## Plasma lipids in Long COVID versus full recovery from mild COVID-19 (positive mode)

Fasting plasma from people with Long COVID, whose symptoms persisted long after the acute infection, was compared with plasma from people who had fully recovered from mild acute COVID-19. Lipids were measured by reversed-phase liquid chromatography with positive-mode electrospray mass spectrometry. Ceramides are sphingolipids that help regulate mitochondrial function and cell stress.

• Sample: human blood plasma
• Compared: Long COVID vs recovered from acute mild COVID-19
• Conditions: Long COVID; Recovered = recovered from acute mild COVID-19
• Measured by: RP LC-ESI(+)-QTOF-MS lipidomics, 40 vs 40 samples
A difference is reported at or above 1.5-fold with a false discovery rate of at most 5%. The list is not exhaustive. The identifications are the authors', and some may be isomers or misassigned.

Of 382 compounds tested, none was higher and 2 lower in “Long COVID” than in “Recovered”.

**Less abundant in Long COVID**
Molecule	Factor	q
PS 18:1_21:2	1.6-fold	0.03
Cer 18:0;O2/24:0	1.5-fold	0.0006

Two lipids in this mode pass the strict test for a difference, and both are lower in Long COVID. One of them is a dihydroceramide, Cer 18:0;O2/24:0, which fits a broader drop in ceramides. The other, a phosphatidylserine with an unusual odd-chain 21:2 acyl group, is a low-abundance species, and its annotation should be treated with caution.